## Bacteroides thetaiotaomicron Aspartate ammonia-lyase (BT_2755)

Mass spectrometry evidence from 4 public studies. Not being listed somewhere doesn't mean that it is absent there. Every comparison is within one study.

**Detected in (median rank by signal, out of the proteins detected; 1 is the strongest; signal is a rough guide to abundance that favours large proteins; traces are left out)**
cultured cells (Bacteroides thetaiotaomicron with Agathobacter rectalis) — no. 69 of 2000 (1 study)
cultured cells — no. 170 of 1900 (4 studies, 80 to 280)

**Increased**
BT1221 (G6PDH) deletion vs wild type, in whole cells of Bacteroides thetaiotaomicron VPI-5482: 8.3-fold (n=6)
rokA (glucokinase) deletion vs wild type, in whole cells of Bacteroides thetaiotaomicron VPI-5482: 5.6-fold (n=5)
rokA deletion in ppGpp0 background vs ppGpp0 alone, in whole cells of Bacteroides thetaiotaomicron VPI-5482: 3.1-fold (n=6)

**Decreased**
egg-white protein vs glucose as sole carbon source, in Bacteroides thetaiotaomicron VPI-5482 cultures in minimal medium: 1.5-fold (n=3)